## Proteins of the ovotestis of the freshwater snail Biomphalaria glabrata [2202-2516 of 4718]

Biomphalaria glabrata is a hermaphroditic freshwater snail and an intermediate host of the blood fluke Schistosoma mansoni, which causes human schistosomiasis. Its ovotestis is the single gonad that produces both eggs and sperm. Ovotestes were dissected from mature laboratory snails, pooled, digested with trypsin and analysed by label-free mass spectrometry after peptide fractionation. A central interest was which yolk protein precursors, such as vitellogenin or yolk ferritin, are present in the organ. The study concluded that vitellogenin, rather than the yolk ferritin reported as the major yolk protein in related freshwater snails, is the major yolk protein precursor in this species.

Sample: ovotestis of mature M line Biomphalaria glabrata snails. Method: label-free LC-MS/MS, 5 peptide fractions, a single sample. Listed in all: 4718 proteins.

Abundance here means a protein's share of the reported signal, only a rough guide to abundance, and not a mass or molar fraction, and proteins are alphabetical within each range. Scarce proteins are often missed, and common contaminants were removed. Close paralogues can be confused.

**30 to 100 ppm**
106051489 (PRP6 homolog) [A0A2C9K4Y4]; 106051574 (Alpha-ketoglutarate dehydrogenase component 4-like) [A0A2C9L414]; 106052077 (WD_REPEATS_REGION domain-containing protein) [A0A2C9K5G5]; 106053508 (Protein SGT1 homolog) [A0A2C9JD64]; 106056257 (Indoleamine 2,3-dioxygenase) [A0A2C9LC41]; 106058807 (Ribonucleoside-diphosphate reductase) [A0A2C9JLE6]; 106059048 (NFU1 iron-sulfur cluster scaffold homolog, mitochondrial) [A0A2C9JLK5]; 106064558 (Lambda-crystallin homolog) [A0A2C9JR70]; 106077572 (protein-tyrosine-phosphatase) [A0A2C9K1E2]; A0A182YTL6 (Caspase family p20 domain-containing protein); A0A2C9JUB1 (J domain-containing protein); A0A2C9KTJ8 (WD_REPEATS_REGION domain-containing protein); A0A2C9M9S8 (Host cell factor 1).

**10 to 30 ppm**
106050125 (Hydrolase_4 domain-containing protein) [A0A2C9L765]; 106050144 (Macro domain-containing protein) [A0A2C9K3W2]; 106050333 (GPI transamidase component PIG-T) [A0A2C9JCP0]; 106050652 (Transmembrane protein 33) [A0A2C9K4B0]; 106050758 (DSBA domain-containing protein) [A0A2C9LXK6]; 106050803 (Uncharacterized protein) [A0A2C9LQL2]; 106050903 (Hydroxysteroid dehydrogenase-like protein 2) [A0A2C9K4F9]; 106051540 (Eukaryotic translation initiation factor 4H) [A0A2C9K4Z6]; 106051776 (FAS1 domain-containing protein) [A0A2C9K556]; 106051841 (Cytochrome c oxidase subunit NDUFA4-like) [A0A2C9KQZ6]; 106051918 (AB hydrolase-1 domain-containing protein) [A0A2C9KW57]; 106052041 (GH16 domain-containing protein) [A0A2C9LDT5]; 106052132 (Ubiquinone biosynthesis O-methyltransferase, mitochondrial) [A0A2C9K5G7]; 106052281 (Tudor domain-containing protein 1) [A0A2C9K5L8]; 106052652 (Heat shock 70 kDa protein-like) [A0A2C9K604]; 106052773 (Serine/arginine-rich splicing factor 2) [A0A2C9K653]; 106052819 (3-phosphoinositide-dependent protein kinase 1) [A0A2C9LI93]; 106052859 (Protein DIS3 homolog) [A0A2C9K681]; 106052955 (TGc domain-containing protein) [A0A2C9M9K2]; 106053109 (C-type lectin domain-containing protein) [A0A2C9K9F9]; 106053557 (Uncharacterized protein) [A0A2C9K9Q1]; 106053808 (Usp domain-containing protein) [A0A2C9LFC1]; 106053917 (cAMP-dependent protein kinase type II regulatory subunit) [A0A2C9K737]; 106054093 (Uncharacterized protein) [A0A2C9JD68]; 106054148 (Protein vav) [A0A2C9JD47]; 106054326 (Sulfatase domain-containing protein) [A0A2C9LAN5]; 106054330 (Fibronectin type-III domain-containing protein) [A0A2C9LSA7]; 106054609 (LAM_G_DOMAIN domain-containing protein) [A0A2C9M5K2]; 106054700 (PCM1_C domain-containing protein) [A0A2C9LJ14].
106054739 (COMM domain-containing protein) [A0A2C9L1K3]; 106054781 (Cellulase) [A0A2C9JEE0]; 106054793 (Cellulase) [A0A2C9JED9]; 106054957 (Sema domain-containing protein) [A0A2C9KNL6]; 106054970 (Sema domain-containing protein) [A0A2C9JE85]; 106054976 (Glyoxylate reductase/hydroxypyruvate reductase) [A0A2C9JE82]; 106055372 (Luciferin 4-monooxygenase) [A0A2C9JEU9]; 106055473 (ANK_REP_REGION domain-containing protein) [A0A2C9KE15]; 106055474 (ANK_REP_REGION domain-containing protein) [A0A2C9KGJ9]; 106055502 (Lipase domain-containing protein) [A0A2C9JEY5]; 106055615 (Transmembrane 9 superfamily member) [A0A2C9JFH9]; 106055840 (Beta-N-acetylhexosaminidase) [A0A2C9JFF0]; 106055896 (Lactamase_B domain-containing protein) [A0A2C9JGE5]; 106055950 (SHSP domain-containing protein) [A0A2C9JGC5]; 106056068 (Signal recognition particle receptor subunit beta) [A0A2C9M8U4]; 106056126 (Myosin heavy chain) [A0A2C9K8V3]; 106056133 (EGF-like domain-containing protein) [A0A2C9M2I6]; 106056166 (eIF-2B GDP-GTP exchange factor subunit alpha) [A0A2C9JGQ9]; 106056208 (E3 ubiquitin-protein ligase CHIP) [A0A2C9JFK7]; 106056268 (ADP-ribosylhydrolase ARH1) [A0A2C9JGW0]; 106056275 (PDZ and LIM domain protein 3) [A0A2C9KYK9]; 106056305 (Cytosolic Fe-S cluster assembly factor NUBP1 homolog) [A0A2C9JGY2]; 106056340 (Dimethylaniline monooxygenase) [A0A2C9JH16]; 106056409 (Elongation factor G, mitochondrial) [A0A2C9JI51]; 106056414 (Defective in cullin neddylation protein) [A0A2C9JI49]; 106056473 (sphinganine-1-phosphate aldolase) [A0A2C9JFX9]; 106056490 (Sodium/hydrogen exchanger) [A0A2C9JI62]; 106056516 (Rho-GAP domain-containing protein) [A0A2C9JI71]; 106056531 (Ubiquitinyl hydrolase 1) [A0A2C9JIB0].
106056542 (DnaJ homolog subfamily C member 2) [A0A2C9LJJ1]; 106056551 (ELKS/Rab6-interacting/CAST family member 1) [A0A2C9JID4]; 106056637 (Uncharacterized protein) [A0A2C9K9F2]; 106056737 (RING-type E3 ubiquitin transferase) [A0A2C9L4K2]; 106056773 (RRF domain-containing protein) [A0A2C9L6G0]; 106056815 (Uncharacterized protein LOC106056815) [A0A2C9KYG0]; 106057013 (Endoplasmic reticulum lectin 1) [A0A2C9LTG7]; 106057062 (FERM domain-containing protein) [A0A2C9LPQ6]; 106057069 (PARP alpha-helical domain-containing protein) [A0A2C9LD85]; 106057174 (Collagen IV NC1 domain-containing protein) [A0A2C9MA14]; 106057201 (Carboxylic ester hydrolase) [A0A2C9LIQ0]; 106057221 (WD repeat-containing protein 26-like) [A0A2C9JK03]; 106057457 (Thioredoxin domain-containing protein) [A0A2C9JGM7]; 106057590 (PKS_ER domain-containing protein) [A0A2C9JKB5]; 106057601 (Uncharacterized protein) [A0A2C9LVG2]; 106057713 (DSBA domain-containing protein) [A0A2C9LIT2]; 106057760 (Uncharacterized protein) [A0A2C9KFD3]; 106057936 (Carbonyl reductase [NADPH] 1) [A0A2C9JKL1]; 106057946 (ATP-dependent dihydroxyacetone kinase) [A0A2C9M2E0]; 106058028 (Huntingtin) [A0A2C9JKP7]; 106058330 (DH domain-containing protein) [A0A2C9LBT5]; 106058382 (DIS3-like exonuclease 2) [A0A2C9JL19]; 106058408 (PRA1 family protein) [A0A2C9JL21]; 106058471 (26S proteasome non-ATPase regulatory subunit 5) [A0A2C9L203]; 106058474 (Nucleoside-diphosphate kinase) [A0A2C9JL41]; 106058513 (Type I protein arginine methyltransferase) [A0A2C9L7J3]; 106058535 (Dedicator of cytokinesis protein 1) [A0A2C9JL64]; 106058580 (Peptidase M12B domain-containing protein) [A0A2C9LF16]; 106058690 (PKS_ER domain-containing protein) [A0A2C9M3U9].
106058705 (Large ribosomal subunit protein bL19m) [A0A2C9JLA5]; 106058798 (Asparaginase) [A0A2C9LSG5]; 106058860 (Cadherin domain-containing protein) [A0A2C9JLE5]; 106058873 (RNA helicase) [A0A2C9JLG1]; 106059028 (Phosphotransferase) [A0A2C9M673]; 106059039 (Protein-serine/threonine kinase) [A0A2C9JLI9]; 106059531 (PARP catalytic domain-containing protein) [A0A2C9L1U3]; 106059948 (5-oxoprolinase) [A0A2C9JMB0]; 106059999 (Cytochrome P450) [A0A2C9JMD1]; 106060028 (Rho-GAP domain-containing protein) [A0A2C9KM76]; 106060294 (DAO domain-containing protein) [A0A2C9JMM1]; 106060337 (PX domain-containing protein) [A0A2C9JMQ3]; 106060353 (Uncharacterized protein) [A0A2C9LVP9]; 106060495 (BCL2-associated athanogene 6) [A0A2C9M464]; 106060497 (Surfeit locus protein 4-like) [A0A2C9JMV6]; 106060831 (Uncharacterized protein LOC106060831) [A0A2C9JN67]; 106061020 (Ig-like domain-containing protein) [A0A2C9KP02]; 106061058 (TROVE domain-containing protein) [A0A2C9KP36]; 106061114 (Non-specific protein-tyrosine kinase) [A0A2C9KI86]; 106061419 (U6 snRNA-associated Sm-like protein LSm1) [A0A2C9KBV2]; 106061472 (Nup54 domain-containing protein) [A0A2C9KJ35]; 106062398 (Sulfatase domain-containing protein) [A0A2C9M7T6]; 106062411 (Plasminogen receptor (KT)) [A0A2C9LPY0]; 106062748 (Uncharacterized protein) [A0A2C9L5A0]; 106062780 (Uncharacterized protein) [A0A2C9LSE8]; 106062842 (IPO4/5-like TPR repeats domain-containing protein) [A0A2C9LHM9]; 106062896 (NTP_transferase domain-containing protein) [A0A2C9LX14]; 106062925 (Complex I-B14.7) [A0A2C9M985]; 106063085 (Reelin domain-containing protein) [A0A2C9LFN6].
106063133 (GST C-terminal domain-containing protein) [A0A2C9M947]; 106063323 (Uncharacterized protein LOC106063323) [A0A2C9LVV7]; 106063406 (EGF-like domain-containing protein) [A0A2C9KAN0]; 106063464 (Uncharacterized protein) [A0A2C9L301]; 106063734 (Nucleoporin Nup133/Nup155-like C-terminal domain-containing protein) [A0A2C9JQH2]; 106063735 (Hemoglobinase) [A0A2C9L0C9]; 106064055 (PDZ domain-containing protein) [A0A2C9JHC8]; 106064108 (FMN_red domain-containing protein) [A0A2C9JQT5]; 106064315 (Vacuolar protein sorting-associated protein 28 homolog) [A0A2C9JQX9]; 106064560 (Ribose-5-phosphate isomerase) [A0A2C9JR74]; 106064761 (LSM domain-containing protein) [A0A2C9L0T8]; 106064789 (tRNA-synt_1g domain-containing protein) [A0A2C9KLH4]; 106064924 (RRM domain-containing protein) [A0A2C9JRG3]; 106064960 (G-protein coupled receptors family 2 profile 2 domain-containing protein) [A0A2C9KM86]; 106064972 (Alpha-N-acetylglucosaminidase) [A0A2C9K9Q2]; 106065151 (Mitochondrial pyruvate carrier) [A0A2C9L678]; 106065425 (Ig-like domain-containing protein) [A0A2C9KFH9]; 106065453 (Deoxyribonuclease TATDN1) [A0A2C9M662]; 106065661 (ANK_REP_REGION domain-containing protein) [A0A2C9KET3]; 106065721 (MOSC domain-containing protein) [A0A2C9KND0]; 106065722 (Glutamate--cysteine ligase) [A0A2C9L312]; 106066141 (Protoporphyrinogen oxidase) [A0A2C9LJB0]; 106066167 (Peptidase M28 domain-containing protein) [A0A2C9L9C7]; 106066477 (ornithine carbamoyltransferase) [A0A2C9KUR4]; 106066516 (Nardilysin) [A0A2C9JH35]; 106066598 (Polypeptide N-acetylgalactosaminyltransferase) [A0A2C9JSS3]; 106066599 (PIPK domain-containing protein) [A0A2C9JSS4]; 106066950 (Sperm-associated antigen 6) [A0A2C9JT08]; 106066951 (CDGSH iron-sulfur domain-containing protein 3, mitochondrial-like) [A0A2C9KA58].
106067009 (Golgin subfamily A conserved domain-containing protein) [A0A2C9L5K9]; 106067122 (RPA_C domain-containing protein) [A0A2C9LQQ6]; 106067375 (CARD_2 domain-containing protein) [A0A2C9LJ67]; 106067409 (Sortilin) [A0A2C9KFW0]; 106067430 (AMP-binding domain-containing protein) [A0A2C9LQE1]; 106067881 (Complex III subunit 8) [A0A2C9JTQ1]; 106067887 (PNP_UDP_1 domain-containing protein) [A0A2C9JTQ3]; 106068070 (Ubiquitin-like modifier-activating enzyme ATG7) [A0A2C9JTV4]; 106068123 (3Beta_HSD domain-containing protein) [A0A2C9JTW5]; 106068212 (Uncharacterized protein) [A0A2C9KWH2]; 106069253 (Diphosphomevalonate decarboxylase) [A0A2C9L0R7]; 106069345 (RZ-type domain-containing protein) [A0A2C9JV00]; 106069540 (CULLIN_2 domain-containing protein) [A0A2C9JV82]; 106069612 (SH3 domain-containing protein) [A0A2C9JVB8]; 106069716 (AP-3 complex subunit beta) [A0A2C9JVD6]; 106069804 (Alpha-mannosidase) [A0A2C9KFM1]; 106069894 (Uncharacterized protein) [A0A2C9KSZ3]; 106069980 (IF rod domain-containing protein) [A0A2C9JVN2]; 106070202 (Ferric-chelate reductase 1) [A0A2C9JVV9]; 106070228 (Meiosis-specific nuclear structural protein 1) [A0A2C9JVV5]; 106070450 (MMS19 nucleotide excision repair protein) [A0A2C9KSV4]; 106070470 (DAO domain-containing protein) [A0A2C9JIT8]; 106070802 (NADH dehydrogenase [ubiquinone] iron-sulfur protein 3, mitochondrial) [A0A2C9LH08]; 106070943 (Coiled-coil domain-containing protein 105-like) [A0A2C9JWN2]; 106071054 (Acyl-CoA synthetase short-chain family member 3, mitochondrial) [A0A2C9JWR1]; 106071115 (SGL domain-containing protein) [A0A2C9JWS3]; 106071279 (Cu2_monooxygen domain-containing protein) [A0A2C9JWX0]; 106071531 (ANK_REP_REGION domain-containing protein) [A0A2C9KJ70]; 106071533 (Sorting nexin-27) [A0A2C9JX52].
106071836 (Peptidyl-prolyl cis-trans isomerase) [A0A2C9JXC6]; 106072001 (Formin-like protein) [A0A2C9JJK7]; 106072397 (5'-nucleotidase domain-containing protein 1) [A0A2C9LNK9]; 106072633 (Uncharacterized protein) [A0A2C9KSF3]; 106072761 (ANK_REP_REGION domain-containing protein) [A0A2C9JYA5]; 106072912 (Microsomal signal peptidase 12 kDa subunit) [A0A2C9M8K0]; 106073179 (Protein kinase domain-containing protein) [A0A2C9JYM4]; 106073201 (Tubulin-folding cofactor E) [A0A2C9LD34]; 106073261 (SH3 domain-containing protein) [A0A2C9LS17]; 106073315 (Non-specific serine/threonine protein kinase) [A0A2C9KEM2]; 106073379 (Tr-type G domain-containing protein) [A0A2C9JYV5]; 106073677 (USP domain-containing protein) [A0A2C9JZ29]; 106073811 (Histone deacetylase complex subunit SAP18) [A0A2C9JZ69]; 106073840 (Intraflagellar transport protein 74 homolog) [A0A2C9LAM1]; 106073887 (UBC core domain-containing protein) [A0A2C9JJZ1]; 106074110 (28S ribosomal protein S11, mitochondrial-like) [A0A2C9KY62]; 106074171 (Mitochondrial 18 kDa protein) [A0A2C9JZI5]; 106074305 (Peptidylglycine monooxygenase) [A0A2C9LIW8]; 106074366 (Uncharacterized protein) [A0A2C9JZP6]; 106074414 (Calcium uniporter protein) [A0A2C9JG61]; 106074681 (S-phase kinase-associated protein 1) [A0A2C9JZZ9]; 106075166 (PP28 domain-containing protein) [A0A2C9K0I1]; 106075241 (PIP49_C domain-containing protein) [A0A2C9LLF7]; 106075336 (GAF domain-containing protein) [A0A2C9KT69]; 106075422 (NIF3-like protein 1) [A0A2C9K0P3]; 106075601 (Complex I-49kD) [A0A2C9KL12]; 106076144 (ATP-dependent DNA helicase 2 subunit 1) [A0A2C9M6M2]; 106076401 (Copper transporter) [A0A2C9K0Y6]; 106076494 (Uncharacterized protein) [A0A2C9LS79].
106076640 (Uncharacterized protein) [A0A2C9K110]; 106077106 (Uncharacterized protein) [A0A2C9L6X1]; 106077343 (BolA-like protein 3) [A0A2C9KSP6]; 106077483 (PUA domain-containing protein) [A0A2C9K1D3]; 106077619 (Replication protein A subunit) [A0A2C9K1E4]; 106077833 (Ubiquitin-like domain-containing protein) [A0A2C9M855]; 106077873 (Cytochrome P450) [A0A2C9L640]; 106077897 (V-type proton ATPase subunit S1-like) [A0A2C9K1I4]; 106077960 (Phosphoenolpyruvate carboxykinase (GTP)) [A0A2C9K1J6]; 106077984 (Tight junction protein ZO-1) [A0A2C9K1M9]; 106078302 (AIG1-type G domain-containing protein) [A0A2C9K1W4]; 106078445 (Rhomboid protease) [A0A2C9LPV9]; 106078466 (MRH domain-containing protein) [A0A2C9L941]; 106078725 (Glyoxalase I) [A0A2C9KT36]; 106079097 (Uncharacterized protein) [A0A2C9K2U5]; 106079251 (ADP-ribosylation factor-like protein 2-binding protein) [A0A2C9KB44]; 106079267 (Protein-serine/threonine phosphatase) [A0A182ZSZ3]; 106079309 (VWFA domain-containing protein) [A0A2C9LCC3]; 106079315 (Component of oligomeric Golgi complex 4) [A0A2C9LBU7]; 106079609 (Coiled-coil domain-containing protein 40) [A0A2C9KE01]; 106080025 (Uncharacterized protein) [A0A2C9M8Z9]; 106080113 (NEDD8-activating enzyme E1 catalytic subunit) [A0A2C9LUD4]; 106080149 (N-acylglucosamine 2-epimerase) [A0A2C9K3S1]; 106080246 (AP complex subunit sigma) [A0A2C9K3T9]; A0A182YU36 (Thioredoxin-dependent peroxiredoxin); A0A182ZGV8 (Serine/threonine-protein phosphatase); A0A1S6XXA5 (Fibrinogen-related protein 14); A0A2C9JBH1 (PDZ domain-containing protein); A0A2C9JBJ6 (Glutathione transferase).
A0A2C9JC64 (Cytoplasmic FMR1-interacting protein); A0A2C9JC81 (Oxysterol-binding protein); A0A2C9JCY7 (6-phosphofructo-2-kinase); A0A2C9JD34 (HGF/SF receptor); A0A2C9JDV5 (Catenin alpha-2-like isoform X4); A0A2C9JFC6 (EGF-like domain-containing protein); A0A2C9JHE9 (Ethylmalonyl-CoA decarboxylase); A0A2C9JHJ2 (Intraflagellar transport protein 172 homolog); A0A2C9JNQ1 (Ufm1-specific protease 2); A0A2C9JP57 (RNA-binding protein Luc7-like 2); A0A2C9JPW0 (Sod_Cu domain-containing protein); A0A2C9JQ79 (ANK_REP_REGION domain-containing protein); A0A2C9JS45 (TOG domain-containing protein); A0A2C9JSN5 (Dedicator of cytokinesis protein 9); A0A2C9JSZ9 (Carboxylic ester hydrolase); A0A2C9JTF5 (RRM domain-containing protein); A0A2C9JU44 (SLIT-ROBO Rho GTPase-activating protein 1); A0A2C9JUW0 (Endoglucanase); A0A2C9JVM0 (Poly A polymerase head domain-containing protein); A0A2C9JWA7 (Temptin Cys/Cys disulfide domain-containing protein); A0A2C9JYR4 (phospholipase A2); A0A2C9JYZ7 (Non-specific serine/threonine protein kinase); A0A2C9JZQ6 (A_deaminase domain-containing protein); A0A2C9JZT2 (Protein SET); A0A2C9K057 (Cadherin domain-containing protein); A0A2C9K184 (SH3 domain-containing protein); A0A2C9K3T6 (EF-hand domain-containing protein); A0A2C9K5I3 (Glutathione S-transferase omega); A0A2C9K8L5 (Myosin VIIa).
A0A2C9K954 (non-specific serine/threonine protein kinase); A0A2C9KAK3 (Sister chromatid cohesion protein PDS5 homolog B); A0A2C9KBU7 (AP-3 complex subunit delta); A0A2C9KCU9 (BSD domain-containing protein); A0A2C9KDI0 (Sep15_SelM domain-containing protein); A0A2C9KE40 (Cytochrome P450); A0A2C9KGA5 (Serine/threonine-protein phosphatase 4 regulatory subunit 4); A0A2C9KJ14 (PDZ domain-containing protein); A0A2C9KJX1 (Tetratricopeptide repeat protein 21B); A0A2C9KU78 (OGFr_N domain-containing protein); A0A2C9KUX9 (Large ribosomal subunit protein uL4m); A0A2C9KVS9 (FYVE-type domain-containing protein); A0A2C9KXK0 (GH16 domain-containing protein); A0A2C9KZK1 (Complex I-SGDH); A0A2C9L5F7 (SH3 domain-containing protein); A0A2C9L6T3 (Phlebovirus glycoprotein G2 fusion domain-containing protein); A0A2C9L913 (Golgi SNAP receptor complex member 1); A0A2C9L9U5 (Peptidylprolyl isomerase); A0A2C9L9Z5 (U6 snRNA-associated Sm-like protein LSm3); A0A2C9LAX8 (Ig-like domain-containing protein); A0A2C9LBT8 (LEM domain-containing protein); A0A2C9LCJ4 (MACPF domain-containing protein); A0A2C9LG23 (5'-3' exoribonuclease 1); A0A2C9LK51 (RRM domain-containing protein); A0A2C9LPJ8 (ZSWIM3 N-terminal domain-containing protein); A0A2C9LUU3 (A2M_recep domain-containing protein); A0A2C9LVD7 (Calponin-homology (CH) domain-containing protein); A0A2C9LVU8 (U-box domain-containing protein); A0A2C9LW69 (I/LWEQ domain-containing protein).
A0A2C9LWD1 (Uncharacterized protein); A0A2C9LZF1 (Matrin-type domain-containing protein); A0A2C9LZZ7 (C-type lectin domain-containing protein); A0A2C9M477 (FoP_duplication domain-containing protein); A0A2C9M679 (SASA domain-containing protein); A0A2C9MA69 (Carnitine O-palmitoyltransferase); A0A646ZHB4 (Alpha-2-macroglobulin-1); FREPI3 (Fibrinogen-related protein I3) [A0A1S6XX64]; FREPJ1 (Fibrinogen-related protein J1) [A0A1S6XX62]; KATNB1 (Katanin p80 WD40 repeat-containing subunit B1) [A0A2C9LTE7]; O96444 (Integrin beta); W5VJM6 (Lactoylglutathione lyase).